== Pseudomonas putida PP_2424 (RNA 2',3'-cyclic phosphodiesterase) [Q88K67] ==

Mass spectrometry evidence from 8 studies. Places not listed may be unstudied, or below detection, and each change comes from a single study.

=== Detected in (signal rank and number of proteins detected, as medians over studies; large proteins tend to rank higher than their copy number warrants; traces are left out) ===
cultured cells: rank 1100 of 2000 (7 studies, 920 to 1300)

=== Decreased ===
CRISPRi PP_0368+PP_0751+PP_0813 vs control strain [Pseudomonas putida KT2440 CRISPRi strains engineered for isoprenol production]: 1.6x (n=3)
CRISPRi PP_0368+PP_0751+PP_4189 vs control strain [Pseudomonas putida KT2440 CRISPRi strains engineered for isoprenol production]: 1.7x (n=3)
50 uM PQQ vs DMSO, start-phase culture [Pseudomonas putida KT2440 cells]: 1.7x (n=4)
acetate-evolved clone vs parental strain, both grown in 100 mM acetate [genome-reduced Pseudomonas putida KT2440 SEM1.4 cells grown on acetate minimal medium]: 7x (n=4)